**Metabolites identified in tomato (Solanum lycopersicum) seedlings by positive-mode LC-MS/MS**

Whole tomato seedlings were collected between one and three days after planting, some grown from material inoculated with fungal endophytes and some not. Endophytes are fungi that live inside plant tissues without causing disease and can alter host metabolism. Extracts were profiled by liquid chromatography with tandem mass spectrometry in positive ionization mode, and compounds were named by matching fragment spectra to reference libraries.

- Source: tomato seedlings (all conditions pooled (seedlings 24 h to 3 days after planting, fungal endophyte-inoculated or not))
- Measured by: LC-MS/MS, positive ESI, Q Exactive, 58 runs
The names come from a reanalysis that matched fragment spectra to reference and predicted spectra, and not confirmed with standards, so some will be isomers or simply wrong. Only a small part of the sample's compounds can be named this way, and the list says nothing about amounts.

- Pantothenic acid [seen in 58 of 58 runs]
- Phosphocholine [seen in 58 of 58 runs]
- Feruloyltyramine [seen in 57 of 58 runs]
- N6-Threonylcarbamoyladenosine [seen in 55 of 58 runs]
- Feruloylagmatine [seen in 52 of 58 runs]
- Glycerophosphocholine [seen in 51 of 58 runs]
- Feruloylputrescine [seen in 45 of 58 runs]
- Quinic acid [seen in 44 of 58 runs]
- Spermidine [seen in 44 of 58 runs]
- Uracil [seen in 44 of 58 runs]
- Acetylagmatine [seen in 41 of 58 runs]
- Citric acid [seen in 37 of 58 runs]
- N-Feruloyl-3-methoxytyramine [seen in 37 of 58 runs]
- N6-Succinyladenosine [seen in 32 of 58 runs]
- Coumaroylagmatine [seen in 28 of 58 runs]
- Lumichrome [seen in 27 of 58 runs]
- gamma-Glutamylglutamic acid [seen in 26 of 58 runs]
- Glutamine [seen in 26 of 58 runs]
- Sinapic acid [seen in 25 of 58 runs]
- Citrulline [seen in 21 of 58 runs]
- Guanine [seen in 19 of 58 runs]
- Riboflavin [seen in 17 of 58 runs]
- Asp-Phe [seen in 13 of 58 runs]
- N-Formylkynurenine [seen in 10 of 58 runs]
- 5'-Deoxy-5'-(methylsulfinyl)adenosine [seen in 9 of 58 runs]
- Ethyl caffeate [seen in 9 of 58 runs]
- Tryptophan [seen in 8 of 58 runs]
- Caffeoylputrescine [seen in 7 of 58 runs]
- Chlorogenic acid [seen in 6 of 58 runs]
- Kynurenine [seen in 6 of 58 runs]
- Uric acid [seen in 5 of 58 runs]
- Glu-Tyr [seen in 3 of 58 runs]
- N-Acetylglucosamine [seen in 3 of 58 runs]

Hydroxycinnamic acid amides stand out, including feruloyltyramine, feruloylputrescine, feruloylagmatine and coumaroylagmatine. These phenolamides are common in Solanaceae and are linked to cell-wall reinforcement and defence. Ethyl caffeate may be partly an artefact if ethanol was used during extraction.